Title: Proteins captured from live human Jurkat cells by low-reactivity sulfur(VI) fluoride kinase probe 5f

Probe 5f is an analogue of the pan-kinase probe XO44 carrying a sulfur(VI) fluoride electrophile of low intrinsic reactivity. Jurkat T cells were treated with the probe or DMSO, and labelled proteins were clicked to biotin-azide and pulled down on NeutrAvidin.

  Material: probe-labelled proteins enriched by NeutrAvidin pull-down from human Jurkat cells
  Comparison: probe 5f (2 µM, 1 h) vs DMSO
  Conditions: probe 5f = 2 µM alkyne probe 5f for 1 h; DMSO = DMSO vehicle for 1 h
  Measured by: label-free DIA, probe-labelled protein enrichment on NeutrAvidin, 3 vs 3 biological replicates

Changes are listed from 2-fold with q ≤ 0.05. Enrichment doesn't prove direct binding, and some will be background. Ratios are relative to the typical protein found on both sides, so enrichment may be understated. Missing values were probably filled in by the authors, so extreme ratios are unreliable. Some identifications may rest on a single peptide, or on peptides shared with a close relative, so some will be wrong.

Of 4737 proteins tested, 13 were enriched.

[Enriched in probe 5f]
  Fatty acid-binding protein 5 (FABP5) — 30-fold
  Mesoderm induction early response protein 1 (MIER1) — 11-fold
  Glutathione S-transferase Mu 1 (GSTM1) — 9.2-fold
  Prostaglandin reductase 2 (PTGR2) — 7.3-fold
  Serine/threonine-protein kinase STK11 (STK11) — 6.9-fold
  Arginyl-tRNA--protein transferase 1 (ATE1) — 4.6-fold
  Cyclin-dependent kinase 2 (CDK2) — 4-fold
  Tyrosine-protein kinase ITK/TSK (ITK) — 3.8-fold
  Amidophosphoribosyltransferase (PPAT) — 3.7-fold
  Cyclin-dependent kinase 1 (CDK1) — 3.4-fold
  Cyclin-dependent kinase 5 (CDK5) — 2.7-fold
  Deoxycytidine kinase (DCK) — 2.7-fold
  SEC23-interacting protein (SEC23IP) — 2.5-fold

Fatty acid-binding protein 5 is by far the strongest hit. It is followed by MIER1, GSTM1 and PTGR2, and by a small set of kinases: STK11, CDK1, CDK2, CDK5 and ITK. The nucleoside kinase DCK is also captured.